Pseudomonas putida 1,6-anhydro-N-acetylmuramyl-L-alanine amidase AmpD (ampD)

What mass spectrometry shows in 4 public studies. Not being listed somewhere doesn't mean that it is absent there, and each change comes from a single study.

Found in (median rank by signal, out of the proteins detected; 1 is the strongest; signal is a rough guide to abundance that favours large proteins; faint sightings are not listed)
cultured cells; rank 1800 of 3200 (2 studies, 1600 to 2000)

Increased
CRISPRi PP_0368+PP_0751+PP_0812 vs control strain — Pseudomonas putida KT2440 CRISPRi strains engineered for isoprenol production — 4x (n=3)
CRISPRi PP_0751+PP_0814+PP_4189 vs control strain — Pseudomonas putida KT2440 CRISPRi strains engineered for isoprenol production — 2.6x (n=3)
CRISPRi PP_0812+PP_0813+PP_0814 vs control strain — Pseudomonas putida KT2440 CRISPRi strains engineered for isoprenol production — 2.4x (n=3)
CRISPRi PP_0812+PP_0813+PP_4189 vs control strain — Pseudomonas putida KT2440 CRISPRi strains engineered for isoprenol production — 3.8x (n=3)
0.2 mM NaF vs no NaF in crcB deletion — Pseudomonas putida KT2440 cells in early exponential growth — 1.7x (n=3)